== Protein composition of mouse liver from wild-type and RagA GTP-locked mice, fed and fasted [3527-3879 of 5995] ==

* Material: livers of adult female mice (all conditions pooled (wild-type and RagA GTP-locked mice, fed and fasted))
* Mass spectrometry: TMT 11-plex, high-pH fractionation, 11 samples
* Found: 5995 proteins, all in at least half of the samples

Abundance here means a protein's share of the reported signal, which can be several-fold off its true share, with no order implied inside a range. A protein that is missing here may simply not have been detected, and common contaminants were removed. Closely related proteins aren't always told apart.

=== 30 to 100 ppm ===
Abcd4; Abcg2; Acyp2; Adam17; Adar; Adck5; Adcy10; Adnp; Ado; Agpat5; Agps.
Agrn; Ahcyl2; Akt1s1; Anp32b; Ap3s1; Apod; Arglu1; Arhgef18; Arl6ip1; Armc10; Arpin.
Ascc1; Ascc2; Ash2l; Atxn3; Aven; B3gat3; Bax; Bcam; Bfar; Bin3; Bnip3l.
Bola1; Bola2; Bpnt2; Brcc3; Brd4; C1qa; Cadm1; Cant1; Carnmt1; Cbx1; Cc2d1b.
Ccdc43; Ccdc90b; Cd1d1/Cd1d2; Cd82; Cebpa; Cel; Cemip2; Cetn2; Cetn3; Chuk; Ciao3.
Ckm; Clasp1; Clcn7; Clptm1l; Cnot2; Cnot9; Coch; Col12a1; Col4a2; Commd1; Commd10.
Coq4; Coq8b; Cox16; Cpa1; Cpne2; Cradd; Creb3l3; Csnk1d/Csnk1e; Csnk1g3/Csnk1g2/Csnk1g1; Csnk2b; Csrp1.
Ctso; Cwc15; Cyb5r1; Cybc1; D2hgdh; Dcaf1; Dctn3; Dgat2; Diablo; Dip2b; Dlgap4.
Dmxl2; Dnttip2; Dock8; Dolpp1; Dpy19l1; Dtymk; Ebna1bp2; Edem3; Eef2k; Ehd2; Ei24.
Eloc; Emc10; Emg1; Eml3; Entpd1; Ergic2; Ero1b; Esrp2; Exosc2; F11r; F9.
Fam107b; Fam25a; Fam50a; Fau; Fbxo3; Fgd4; Fnbp1l; Foxred1; Fpgs; Fyn; Gadd45gip1.
Gar1; Gatb; Gbp1; Gemin5; Ghitm; Gimap8; Git1; Glrx; Glrx5; Gmppa; Gramd2b.
Gtpbp8; Gucy1a1; Guf1; Gys1; Heatr3; Helb; Higd1a; Icam1; Ifi204; Ifi35; Igfals.
Il6st; Ints1; Ipo11; Ipo4; Irak4; Isca1; Isy1; Itga3; Itgb3; Itgb5; Jagn1.
Kat8; Kcmf1; Kdsr; Kgd4; Klb; Klc1; Klhl25; Lamtor3; Lbp; Lcn2; Lin7c.
M6pr; Mad1l1; Magix; Map7d1; Marcks; Marcksl1; Mcrip2; Mertk; Metap1; Mff; Micall1.
Mpv17; Mrpl23; Mrpl27; Mrpl38; Mrpl48; Mrps33; Mta1; Myd88; Myl1/Myl3; Ncald; Ncf1.
Nectin2; Nelfa; Nelfe; Neu1; Nfic; Nfix; Nifk; Nmd3; Nos1ap; Nudcd2; Nudt7.
Nudt9; Nup58; Nutf2; Ocln; Orm1; Osbpl2; Otud4; P2rx4; Palm; Pals1; Paxx.
Pdpk1; Pea15; Pes1; Pfkp; Pggt1b; Phax; Pkn1; Pkn2; Plin4; Plpp3; Plscr1.
Pno1; Pofut1; Polrmt; Ppp1ca; Prkacb; Prkra; Prpf38b; Psmb10; Ptbp2; Ptcd2; Ptk2b.
Ptp4a2; Ptpn9; Ptpra/Ptpre; Pvalb; Pwp1; Pxmp2; Pygm; Rab11b; Rab6a/Rab6b; Rasa3; Rb1cc1.
Rbks; Rbm19; Rbm33; Rbm5; Rdh13; Retreg2; Rex1bd; Rhog; Rictor; Riox2; Rpl22.
Rpl36; Rtn1; Scaf1; Scd1; Sdc4; Sdf2; Sdhc; Selenoi; Selenop; Serhl; Serpine2.
Sh2b1; Shc1; Siae; Slain2; Slc20a2; Slc25a19; Slc25a24; Slc29a1; Slc38a4; Slc67a1; Smarca4.
Smarcc1; Smchd1; Smndc1; Smpd4; Smpdl3a; Sms; Smurf2; Snca; Snx7; Spcs1; Specc1l.
Sptan1; Srsf9; Ssr3; Stard4; Stk4; Stmn1; Strbp; Strn4; Sugp1; Surf1; Swi5.
Tatdn1; Tax1bp1; Tbc1d10a; Tbc1d24; Tbce; Tbl1x; Tcp11l2; Tent4b; Tep1; Thtpa; Tk2.
Tmcc1; Tmem120a; Tmem126b; Tmem230; Tnpo2; Tom1l2; Tox4; Tp53bp2; Trappc13; Trim2; Trim34a.
Tsc1; Tspo; Tstd3; Ttc27; Twf2; Txndc17; Tyk2; Tyw1; Ubap1; Ube2j1; Ube2m.
Ube3c; Ubqln2; Uri1; Uros; Usp33; Utp4; Vipas39; Vps18; Vps33b; Vtn; Wdr12.
Wdr18; Wdr33; Wdr37; Wdr7; Wdr73; Yipf3; Ylpm1; Zc3h4; Zfand1; Zfand6; Zfx.
Znf622.